# Galt (Probable galactose-1-phosphate uridylyltransferase) in Drosophila melanogaster [Q9VMA2]

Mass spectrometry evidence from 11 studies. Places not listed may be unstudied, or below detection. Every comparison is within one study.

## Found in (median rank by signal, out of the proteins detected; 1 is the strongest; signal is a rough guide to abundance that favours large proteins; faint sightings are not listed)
head [rank 810 of 4600 (4 studies, 460 to 1900)]
whole body [rank 920 of 3100 (3 studies, 900 to 1800)]
prepupa [rank 1900 of 6900 (1 study)]
male accessory gland [rank 950 of 1500 (1 study)]
larva [rank 1800 of 5100 (2 studies)]
testis [rank 3100 of 5700 (1 study)]

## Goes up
dissected guts of adult male Drosophila melanogaster; P. entomophila infection (6 h) vs uninfected: 2.1× (n=5)
dissected guts of adult male Drosophila melanogaster; P. entomophila infection (16 h) vs uninfected: 2.1× (n=5)
dissected guts of adult female Drosophila melanogaster; P. entomophila infection (16 h) vs uninfected: 1.6× (n=5)
Drosophila melanogaster prepupae; Lsp2 knockdown vs control: 1.5× (n=6)

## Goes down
whole Drosophila melanogaster flies; germ-free vs conventionally reared: 1.8× (n=3)